PA2553 – Probable acyl-CoA thiolase, Pseudomonas aeruginosa [Q9I0T1]

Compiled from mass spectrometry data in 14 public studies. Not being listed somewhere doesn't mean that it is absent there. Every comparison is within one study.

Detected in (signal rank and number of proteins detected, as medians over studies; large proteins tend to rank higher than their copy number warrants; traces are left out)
• cultured cells — no. 160 of 2800 (10 studies, middle half 120 to 400)
• cultured cells (Pseudomonas aeruginosa with Pseudomonas phage phiKZ) — no. 810 of 3000 (2 studies, 720 to 900)
• cultured cells (Pseudomonas aeruginosa with Pseudomonas phage WCHPA-P1) — no. 1300 of 3400 (1 study)

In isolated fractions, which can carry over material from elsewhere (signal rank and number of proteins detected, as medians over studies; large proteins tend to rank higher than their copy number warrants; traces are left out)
• cultured cells, cell surface — no. 110 of 930 (1 study)
• cultured cells, soluble fraction — no. 540 of 2200 (1 study)

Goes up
• hydrogen peroxide (2 h) vs untreated 2 h control — Pseudomonas aeruginosa clinical isolate LESB58 grown in cation-adjusted Mueller-Hinton broth — 2-fold (n=4)

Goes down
• carbenicillin (4 h) vs untreated 4 h control — Pseudomonas aeruginosa clinical isolate LESB58 grown in cation-adjusted Mueller-Hinton broth — 2.1-fold (n=4)
• oxaborole-resistant mutant 11 vs wild type — Pseudomonas aeruginosa cultured in LB medium to early stationary phase — 1.9-fold (n=4)